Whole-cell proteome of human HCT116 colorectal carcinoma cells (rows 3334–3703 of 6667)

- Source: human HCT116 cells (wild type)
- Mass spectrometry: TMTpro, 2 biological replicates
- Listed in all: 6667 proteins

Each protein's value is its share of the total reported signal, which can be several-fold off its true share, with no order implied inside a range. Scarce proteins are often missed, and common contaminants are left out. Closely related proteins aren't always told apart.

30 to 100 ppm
Gene	Accession	Protein name
AACS	Q86V21	Acetoacetyl-CoA synthetase
AAGAB	Q6PD74	Alpha- and gamma-adaptin-binding protein p34
AAK1	Q2M2I8	AP2-associated protein kinase 1
AAR2	Q9Y312	Protein AAR2 homolog
ABCB6	Q9NP58	ATP-binding cassette sub-family B member 6
ACAD11	Q709F0	Acyl-CoA dehydrogenase family member 11
ACOX3	O15254	Peroxisomal acyl-coenzyme A oxidase 3
ACTBL2	Q562R1	Beta-actin-like protein 2
ADD1	P35611	Alpha-adducin
AFAP1	Q8N556	Actin filament-associated protein 1
AGFG1	P52594	Arf-GAP domain and FG repeat-containing protein 1
AGPAT5	Q9NUQ2	1-acyl-sn-glycerol-3-phosphate acyltransferase epsilon
AHCYL1	O43865	S-adenosylhomocysteine hydrolase-like protein 1
AIF1L	Q9BQI0	Allograft inflammatory factor 1-like
AKT1S1	Q96B36	Proline-rich AKT1 substrate 1
ALDH16A1	Q8IZ83	Aldehyde dehydrogenase family 16 member A1
ANKRD50	Q9ULJ7	Ankyrin repeat domain-containing protein 50
APIP	Q96GX9	Methylthioribulose-1-phosphate dehydratase
APP	P05067	Amyloid-beta precursor protein
ARHGEF11	O15085	Rho guanine nucleotide exchange factor 11
ARHGEF18	Q6ZSZ5	Rho guanine nucleotide exchange factor 18
ARPC1A	Q92747	Actin-related protein 2/3 complex subunit 1A
ARPC5L	Q9BPX5	Actin-related protein 2/3 complex subunit 5-like protein
ARVCF	O00192	Splicing regulator ARVCF
ATP13A3	Q9H7F0	Polyamine-transporting ATPase 13A3
ATP2C1	P98194	Calcium-transporting ATPase type 2C member 1
ATP6V1D	Q9Y5K8	V-type proton ATPase subunit D
AUP1	Q9Y679	Lipid droplet-regulating VLDL assembly factor AUP1
BEND3	Q5T5X7	BEN domain-containing protein 3
BID	P55957	BH3-interacting domain death agonist
BLTP2	Q14667	Bridge-like lipid transfer protein family member 2
BRAP	Q7Z569	BRCA1-associated protein
BRIP1	Q9BX63	Fanconi anemia group J protein
BRK1	Q8WUW1	Protein BRICK1
BROX	Q5VW32	BRO1 domain-containing protein BROX
BSPRY	Q5W0U4	B box and SPRY domain-containing protein
C11orf68	Q9H3H3	UPF0696 protein C11orf68
CACUL1	Q86Y37	CDK2-associated and cullin domain-containing protein 1
CAMSAP3	Q9P1Y5	Calmodulin-regulated spectrin-associated protein 3
CBFB	Q13951	Core-binding factor subunit beta
CBL	P22681	E3 ubiquitin-protein ligase CBL
CCDC137	Q6PK04	Coiled-coil domain-containing protein 137
CCDC50	Q8IVM0	Coiled-coil domain-containing protein 50
CCDC88A	Q3V6T2	Girdin
CD46	P15529	Membrane cofactor protein
CD81	P60033	CD81 antigen
CDCA2	Q69YH5	Cell division cycle-associated protein 2
CDK7	P50613	Cyclin-dependent kinase 7
CDKAL1	Q5VV42	Threonylcarbamoyladenosine tRNA methylthiotransferase
CENPC	Q03188	Centromere protein C
CEP97	Q8IW35	Centrosomal protein of 97 kDa
CERT1	Q9Y5P4	Ceramide transfer protein
CETN2	P41208	Centrin-2
CFAP298	P57076	Cilia- and flagella-associated protein 298
CHD2	O14647	Chromodomain-helicase-DNA-binding protein 2
CHEK2	O96017	Serine/threonine-protein kinase Chk2
CHMP1A	Q9HD42	Charged multivesicular body protein 1a
CLDND1	Q9NY35	Claudin domain-containing protein 1
CLIP2	Q9UDT6	CAP-Gly domain-containing linker protein 2
COG8	Q96MW5	Conserved oligomeric Golgi complex subunit 8
COL6A1	P12109	Collagen alpha-1(VI) chain
COMMD4	Q9H0A8	COMM domain-containing protein 4
COMMD8	Q9NX08	COMM domain-containing protein 8
COQ6	Q9Y2Z9	Ubiquinone biosynthesis monooxygenase COQ6, mitochondrial
COX19	Q49B96	Cytochrome c oxidase assembly protein COX19
COX6B1	P14854	Cytochrome c oxidase subunit 6B1
COX6C	P09669	Cytochrome c oxidase subunit 6C
COX7C	P15954	Cytochrome c oxidase subunit 7C, mitochondrial
CPPED1	Q9BRF8	Serine/threonine-protein phosphatase CPPED1
CRYBG3	Q68DQ2	Very large A-kinase anchor protein
CSTF1	Q05048	Cleavage stimulation factor subunit 1
CSTF2T	Q9H0L4	Cleavage stimulation factor subunit 2 tau variant
CXorf38	Q8TB03	Uncharacterized protein CXorf38
CZIB	Q9NWV4	CXXC motif containing zinc binding protein
DAP	P51397	Death-associated protein 1
DDR1	Q08345	Epithelial discoidin domain-containing receptor 1
DFFB	O76075	DNA fragmentation factor subunit beta
DGCR8	Q8WYQ5	Microprocessor complex subunit DGCR8
DGUOK	Q16854	Deoxyguanosine kinase, mitochondrial
DHCR24	Q15392	Delta(24)-sterol reductase
DHRS1	Q96LJ7	Dehydrogenase/reductase SDR family member 1
DHRS4	Q9BTZ2	Dehydrogenase/reductase SDR family member 4
DLG5	Q8TDM6	Disks large homolog 5
DLGAP4	Q9Y2H0	Disks large-associated protein 4
DNPEP	Q9ULA0	Aspartyl aminopeptidase
DOP1B	Q9Y3R5	Protein DOP1B
DPH5	Q9H2P9	Diphthine methyl ester synthase
DSC2	Q02487	Desmocollin-2
DUT	P33316	Deoxyuridine 5'-triphosphate nucleotidohydrolase, mitochondrial
DYNC1I2	Q13409	Cytoplasmic dynein 1 intermediate chain 2
EFR3A	Q14156	Protein EFR3 homolog A
EGFR	P00533	Epidermal growth factor receptor
EIF1AD	Q8N9N8	Probable RNA-binding protein EIF1AD
EIF4ENIF1	Q9NRA8	Eukaryotic translation initiation factor 4E transporter
ELMO3	Q96BJ8	Engulfment and cell motility protein 3
ELMOD2	Q8IZ81	ELMO domain-containing protein 2
ELOC	Q15369	Elongin-C
EMC8	O43402	ER membrane protein complex subunit 8
EXOSC6	Q5RKV6	Exosome complex component MTR3
FAM118A	Q9NWS6	Protein FAM118A
FAM118B	Q9BPY3	Protein FAM118B
FAM120B	Q96EK7	Constitutive coactivator of peroxisome proliferator-activated receptor gamma
FAM162A	Q96A26	Protein FAM162A
FARS2	O95363	Phenylalanine--tRNA ligase, mitochondrial
FASTKD1	Q53R41	FAST kinase domain-containing protein 1, mitochondrial
FCHO2	Q0JRZ9	F-BAR domain only protein 2
FDFT1	P37268	Squalene synthase
FNBP1L	Q5T0N5	Formin-binding protein 1-like
GET4	Q7L5D6	Golgi to ER traffic protein 4 homolog
GHITM	Q9H3K2	Growth hormone-inducible transmembrane protein
GINS2	Q9Y248	DNA replication complex GINS protein PSF2
GIT1	Q9Y2X7	ARF GTPase-activating protein GIT1
GMPPA	Q96IJ6	Mannose-1-phosphate guanylyltransferase regulatory subunit alpha
GMPPB	Q9Y5P6	Mannose-1-phosphate guanylyltransferase catalytic subunit beta
GNA11	P29992	Guanine nucleotide-binding protein subunit alpha-11
GNG5	P63218	Guanine nucleotide-binding protein G(I)/G(S)/G(O) subunit gamma-5
GOLM2	Q6P4E1	Protein GOLM2
GPAT3	Q53EU6	Glycerol-3-phosphate acyltransferase 3
GTF3C2	Q8WUA4	General transcription factor 3C polypeptide 2
GTF3C5	Q9Y5Q8	General transcription factor 3C polypeptide 5
GYG1	P46976	Glycogenin-1
HAUS4	Q9H6D7	HAUS augmin-like complex subunit 4
HEBP2	Q9Y5Z4	Heme-binding protein 2
HEXIM1	O94992	Protein HEXIM1
HINT2	Q9BX68	Adenosine 5'-monophosphoramidase HINT2
HSBP1	O75506	Heat shock factor-binding protein 1
IFI35	P80217	Interferon-induced 35 kDa protein
IFIT5	Q13325	Interferon-induced protein with tetratricopeptide repeats 5
IFT56	A0AVF1	Intraflagellar transport protein 56
IGBP1	P78318	Immunoglobulin-binding protein 1
IGSF3	O75054	Immunoglobulin superfamily member 3
IKBIP	Q70UQ0	Inhibitor of nuclear factor kappa-B kinase-interacting protein
INCENP	Q9NQS7	Inner centromere protein
INTS12	Q96CB8	Integrator complex subunit 12
INTS9	Q9NV88	Integrator complex subunit 9
IRAK1	P51617	Interleukin-1 receptor-associated kinase 1
IREB2	P48200	Iron-responsive element-binding protein 2
ISG20L2	Q9H9L3	Interferon-stimulated 20 kDa exonuclease-like 2
ITM2C	Q9NQX7	Integral membrane protein 2C
JMJD1C	Q15652	Probable JmjC domain-containing histone demethylation protein 2C
JUNB	P17275	Transcription factor JunB
KALRN	O60229	Kalirin
KAT8	Q9H7Z6	Histone acetyltransferase KAT8
KCTD10	Q9H3F6	BTB/POZ domain-containing adapter for CUL3-mediated RhoA degradation protein 3
KIDINS220	Q9ULH0	Kinase D-interacting substrate of 220 kDa
KIF13B	Q9NQT8	Kinesin-like protein KIF13B
KIF1B	O60333	Kinesin-like protein KIF1B
KIF20A	O95235	Kinesin-like protein KIF20A
KIF3B	O15066	Kinesin-like protein KIF3B
KPNA4	O00629	Importin subunit alpha-3
LEMD2	Q8NC56	LEM domain-containing protein 2
LMAN2L	Q9H0V9	VIP36-like protein
LMO7	Q8WWI1	LIM domain only protein 7
LRCH1	Q9Y2L9	Leucine-rich repeat and calponin homology domain-containing protein 1
LRRC20	Q8TCA0	Leucine-rich repeat-containing protein 20
LRRC8C	Q8TDW0	Volume-regulated anion channel subunit LRRC8C
LSM8	O95777	U6 snRNA-associated Sm-like protein LSm8
MAGI1	Q96QZ7	Membrane-associated guanylate kinase, WW and PDZ domain-containing protein 1
MAN1A2	O60476	Mannosyl-oligosaccharide 1,2-alpha-mannosidase IB
MANBA	O00462	Beta-mannosidase
MAPK3	P27361	Mitogen-activated protein kinase 3
MAPK8	P45983	Mitogen-activated protein kinase 8
MAPKAPK3	Q16644	MAP kinase-activated protein kinase 3
MARK2	Q7KZI7	Serine/threonine-protein kinase MARK2
MBD2	Q9UBB5	Methyl-CpG-binding domain protein 2
MBNL1	Q9NR56	Muscleblind-like protein 1
MCTS1	Q9ULC4	Malignant T-cell-amplified sequence 1
MED1	Q15648	Mediator of RNA polymerase II transcription subunit 1
MED4	Q9NPJ6	Mediator of RNA polymerase II transcription subunit 4
METTL1	Q9UBP6	tRNA (guanine-N(7)-)-methyltransferase
METTL26	Q96S19	Methyltransferase-like 26
MICAL3	Q7RTP6	[F-actin]-monooxygenase MICAL3
MICU2	Q8IYU8	Calcium uptake protein 2, mitochondrial
MMAB	Q96EY8	Corrinoid adenosyltransferase MMAB
MORC2	Q9Y6X9	ATPase MORC2
MORF4L2	Q15014	Mortality factor 4-like protein 2
MPC2	O95563	Mitochondrial pyruvate carrier 2
MRPL2	Q5T653	Large ribosomal subunit protein uL2m
MRPL27	Q9P0M9	Large ribosomal subunit protein bL27m
MRPL51	Q4U2R6	Large ribosomal subunit protein mL51
MRPS16	Q9Y3D3	Small ribosomal subunit protein bS16m
MSI1	O43347	RNA-binding protein Musashi homolog 1
MT-ND1	P03886	NADH-ubiquinone oxidoreductase chain 1
MTR	Q99707	Methionine synthase
MTX1	Q13505	Metaxin-1
MTX2	O75431	Metaxin-2
MYO19	Q96H55	Unconventional myosin-XIX
NAGK	Q9UJ70	N-acetyl-D-glucosamine kinase
NBEA	Q8NFP9	Neurobeachin
NCOR2	Q9Y618	Nuclear receptor corepressor 2
NDUFAF4	Q9P032	NADH dehydrogenase [ubiquinone] 1 alpha subcomplex assembly factor 4
NDUFS6	O75380	NADH dehydrogenase [ubiquinone] iron-sulfur protein 6, mitochondrial
NEK7	Q8TDX7	Serine/threonine-protein kinase Nek7
NF2	P35240	Merlin
NFAT5	O94916	Nuclear factor of activated T-cells 5
NFATC2IP	Q8NCF5	NFATC2-interacting protein
NMNAT1	Q9HAN9	Nicotinamide/nicotinic acid mononucleotide adenylyltransferase 1
NOP16	Q9Y3C1	Nucleolar protein 16
NR2C2AP	Q86WQ0	Nuclear receptor 2C2-associated protein
NT5E	P21589	5'-nucleotidase
NTHL1	P78549	Endonuclease III-like protein 1
NTMT1	Q9BV86	N-terminal Xaa-Pro-Lys N-methyltransferase 1
NUBP1	P53384	Cytosolic Fe-S cluster assembly factor NUBP1
NUCKS1	Q9H1E3	Nuclear ubiquitous casein and cyclin-dependent kinase substrate 1
OVCA2	Q8WZ82	Esterase OVCA2
P3H1	Q32P28	Prolyl 3-hydroxylase 1
PACSIN3	Q9UKS6	Protein kinase C and casein kinase substrate in neurons protein 3
PAIP1	Q9H074	Polyadenylate-binding protein-interacting protein 1
PALM2AKAP2	Q9Y2D5	PALM2-AKAP2 fusion protein
PANX1	Q96RD7	Pannexin-1
PARS2	Q7L3T8	Probable proline--tRNA ligase, mitochondrial
PAWR	Q96IZ0	PRKC apoptosis WT1 regulator protein
PDPK1	O15530	3-phosphoinositide-dependent protein kinase 1
PET100	P0DJ07	Protein PET100 homolog, mitochondrial
PGGT1B	P53609	Geranylgeranyl transferase type-1 subunit beta
PHLDA1	Q8WV24	Pleckstrin homology-like domain family A member 1
PHPT1	Q9NRX4	14 kDa phosphohistidine phosphatase
PIAS2	O75928	E3 SUMO-protein ligase PIAS2
PIH1D1	Q9NWS0	PIH1 domain-containing protein 1
PKN3	Q6P5Z2	Serine/threonine-protein kinase N3
PLPBP	O94903	Pyridoxal phosphate homeostasis protein
PMF1	Q6P1K2	Polyamine-modulated factor 1
POLD3	Q15054	DNA polymerase delta subunit 3
POLE4	Q9NR33	DNA polymerase epsilon subunit 4
POLR1D	P0DPB6	DNA-directed RNA polymerases I and III subunit RPAC2
POLR2I	P36954	DNA-directed RNA polymerase II subunit RPB9
POLR3B	Q9NW08	DNA-directed RNA polymerase III subunit RPC2
POLR3C	Q9BUI4	DNA-directed RNA polymerase III subunit RPC3
PPIL1	Q9Y3C6	Peptidyl-prolyl cis-trans isomerase-like 1
PPIL3	Q9H2H8	Peptidyl-prolyl cis-trans isomerase-like 3
PPP1R2	P41236	Protein phosphatase inhibitor 2
PPP1R21	Q6ZMI0	Protein phosphatase 1 regulatory subunit 21
PPP2R5E	Q16537	Serine/threonine-protein phosphatase 2A 56 kDa regulatory subunit epsilon isoform
PPP4C	P60510	Serine/threonine-protein phosphatase 4 catalytic subunit
PPT1	P50897	Palmitoyl-protein thioesterase 1
PRCP	P42785	Lysosomal Pro-X carboxypeptidase
PRKCA	P17252	Protein kinase C alpha type
PROM1	O43490	Prominin-1
PROSER2	Q86WR7	Proline and serine-rich protein 2
PSME3IP1	Q9GZU8	PSME3-interacting protein
PTBP3	O95758	Polypyrimidine tract-binding protein 3
PTPRG	P23470	Receptor-type tyrosine-protein phosphatase gamma
PTRH1	Q86Y79	Peptidyl-tRNA hydrolase
QRSL1	Q9H0R6	Glutamyl-tRNA(Gln) amidotransferase subunit A, mitochondrial
RAB23	Q9ULC3	Ras-related protein Rab-23
RAB3IP	Q96QF0	Rab-3A-interacting protein
RAPH1	Q70E73	Ras-associated and pleckstrin homology domains-containing protein 1
RARS2	Q5T160	Probable arginine--tRNA ligase, mitochondrial
RBBP4	Q09028	Histone-binding protein RBBP4
RBBP7	Q16576	Histone-binding protein RBBP7
RBM33	Q96EV2	RNA-binding protein 33
RBMX2	Q9Y388	RNA-binding motif protein, X-linked 2
RBP7	Q96R05	Retinoid-binding protein 7
RECQL4	O94761	ATP-dependent DNA helicase Q4
REEP5	Q00765	Receptor expression-enhancing protein 5
REL	Q04864	Proto-oncogene c-Rel
RFK	Q969G6	Riboflavin kinase
RGPD5	Q99666	RANBP2-like and GRIP domain-containing protein 5/6
RICTOR	Q6R327	Rapamycin-insensitive companion of mTOR
RNF123	Q5XPI4	E3 ubiquitin-protein ligase RNF123
RNF25	Q96BH1	E3 ubiquitin-protein ligase RNF25
RP2	O75695	Protein XRP2
RPE	Q96AT9	Ribulose-phosphate 3-epimerase
RPP40	O75818	Ribonuclease P protein subunit p40
RPS27A	P62979	Ubiquitin-ribosomal protein eS31 fusion protein
RPS6KA4	O75676	Ribosomal protein S6 kinase alpha-4
RRAGC	Q9HB90	Ras-related GTP-binding protein C
RRAS	P10301	Ras-related protein R-Ras
RRP15	Q9Y3B9	RRP15-like protein
RTF2	Q9BY42	Replication termination factor 2
RTN4IP1	Q8WWV3	NAD(P)H oxidoreductase RTN4IP1, mitochondrial
SCAI	Q8N9R8	Protein SCAI
SCAMP1	O15126	Secretory carrier-associated membrane protein 1
SCARB1	Q8WTV0	Scavenger receptor class B member 1
SCD	O00767	Stearoyl-CoA desaturase
SCFD2	Q8WU76	Sec1 family domain-containing protein 2
SCYL3	Q8IZE3	Protein-associating with the carboxyl-terminal domain of ezrin
SDF2L1	Q9HCN8	Stromal cell-derived factor 2-like protein 1
SDHC	Q99643	Succinate dehydrogenase cytochrome b560 subunit, mitochondrial
SEC61A1	P61619	Protein transport protein Sec61 subunit alpha isoform 1
SETDB1	Q15047	Histone-lysine N-methyltransferase SETDB1
SF3B4	Q15427	Splicing factor 3B subunit 4
SH3BGRL	O75368	Adapter SH3BGRL
SIPA1L1	O43166	Signal-induced proliferation-associated 1-like protein 1
SLC12A7	Q9Y666	Solute carrier family 12 member 7
SLC25A15	Q9Y619	Mitochondrial ornithine transporter 1
SLC25A32	Q9H2D1	Solute carrier family 25 member 32
SLC30A5	Q8TAD4	Proton-coupled zinc antiporter SLC30A5
SLC35F2	Q8IXU6	Solute carrier family 35 member F2
SLC38A10	Q9HBR0	Solute carrier family 38 member 10
SLU7	O95391	Pre-mRNA-splicing factor SLU7
SMG7	Q92540	Nonsense-mediated mRNA decay factor SMG7
SMIM12	Q96EX1	Small integral membrane protein 12
SNRNP27	Q8WVK2	U4/U6.U5 small nuclear ribonucleoprotein 27 kDa protein
SNRPC	P09234	U1 small nuclear ribonucleoprotein C
SOD1	P00441	Superoxide dismutase [Cu-Zn]
SPAG5	Q96R06	Sperm-associated antigen 5
SPAST	Q9UBP0	Spastin
SPG21	Q9NZD8	Maspardin
SRA1	Q9HD15	Steroid receptor RNA activator 1
SREK1	Q8WXA9	Splicing regulatory glutamine/lysine-rich protein 1
SSU72	Q9NP77	RNA polymerase II subunit A C-terminal domain phosphatase SSU72
STAT2	P52630	Signal transducer and activator of transcription 2
STAT6	P42226	Signal transducer and activator of transcription 6
STEEP1	Q9H5V9	STING ER exit protein
STK24	Q9Y6E0	Serine/threonine-protein kinase 24
STRIP1	Q5VSL9	Striatin-interacting protein 1
SUDS3	Q9H7L9	Sin3 histone deacetylase corepressor complex component SDS3
SURF1	Q15526	Surfeit locus protein 1
SVIL	O95425	Supervillin
SYPL1	Q16563	Synaptophysin-like protein 1
TACC1	O75410	Transforming acidic coiled-coil-containing protein 1
TAP1	Q03518	Antigen peptide transporter 1
TAX1BP1	Q86VP1	Tax1-binding protein 1
TBC1D1	Q86TI0	TBC1 domain family member 1
TBCC	Q15814	Tubulin-specific chaperone C
TEFM	Q96QE5	Transcription elongation factor, mitochondrial
TENT4B	Q8NDF8	Terminal nucleotidyltransferase 4B
THAP12	O43422	52 kDa repressor of the inhibitor of the protein kinase
THG1L	Q9NWX6	Probable tRNA(His) guanylyltransferase
THOC6	Q86W42	THO complex subunit 6
TIMM13	Q9Y5L4	Mitochondrial import inner membrane translocase subunit Tim13
TIPRL	O75663	TIP41-like protein
TLK2	Q86UE8	Serine/threonine-protein kinase tousled-like 2
TMED7	Q9Y3B3	Transmembrane emp24 domain-containing protein 7
TMEM165	Q9HC07	Putative divalent cation/proton antiporter TMEM165
TMEM263	Q8WUH6	Transmembrane protein 263
TMEM33	P57088	Transmembrane protein 33
TOP3B	O95985	DNA topoisomerase 3-beta-1
TPM3	P06753	Tropomyosin alpha-3 chain
TRA2B	P62995	Transformer-2 protein homolog beta
TRAPPC12	Q8WVT3	Trafficking protein particle complex subunit 12
TRIM27	P14373	Zinc finger protein RFP
TRIR	Q9BQ61	Telomerase RNA component interacting RNase
TRNAU1AP	Q9NX07	tRNA selenocysteine 1-associated protein 1
TSEN34	Q9BSV6	tRNA-splicing endonuclease subunit Sen34
TTF1	Q15361	Transcription termination factor 1
TTF2	Q9UNY4	Transcription termination factor 2
TTI2	Q6NXR4	TELO2-interacting protein 2
TTN	Q8WZ42	Titin
TUBB6	Q9BUF5	Tubulin beta-6 chain
TUBG1	P23258	Tubulin gamma-1 chain
UBE2E1	P51965	Ubiquitin-conjugating enzyme E2 E1
UBL4A	P11441	Ubiquitin-like protein 4A
UBP1	Q9NZI7	Upstream-binding protein 1
UCK2	Q9BZX2	Uridine-cytidine kinase 2
UNG	P13051	Uracil-DNA glycosylase
USP32	Q8NFA0	Ubiquitin carboxyl-terminal hydrolase 32
USP6NL	Q92738	USP6 N-terminal-like protein
VARS2	Q5ST30	Valine--tRNA ligase, mitochondrial
VIPAS39	Q9H9C1	Spermatogenesis-defective protein 39 homolog
VPS13D	Q5THJ4	Intermembrane lipid transfer protein VPS13D
VPS26B	Q4G0F5	Vacuolar protein sorting-associated protein 26B
VPS28	Q9UK41	Vacuolar protein sorting-associated protein 28 homolog
VPS4A	Q9UN37	Vacuolar protein sorting-associated protein 4A
VPS51	Q9UID3	Vacuolar protein sorting-associated protein 51 homolog
VPS52	Q8N1B4	Vacuolar protein sorting-associated protein 52 homolog
VPS8	Q8N3P4	Vacuolar protein sorting-associated protein 8 homolog
WBP2	Q969T9	WW domain-binding protein 2
WIPI2	Q9Y4P8	WD repeat domain phosphoinositide-interacting protein 2
ZBTB10	Q96DT7	Zinc finger and BTB domain-containing protein 10
ZC3H13	Q5T200	Zinc finger CCCH domain-containing protein 13
ZC3HC1	Q86WB0	Zinc finger C3HC-type protein 1
ZDHHC13	Q8IUH4	Palmitoyltransferase ZDHHC13
ZDHHC6	Q9H6R6	Palmitoyltransferase ZDHHC6
ZFAND1	Q8TCF1	AN1-type zinc finger protein 1
ZMYM1	Q5SVZ6	Zinc finger MYM-type protein 1
ZNF148	Q9UQR1	Zinc finger protein 148
ZNF280C	Q8ND82	Zinc finger protein 280C
ZNRD2	O60232	Protein ZNRD2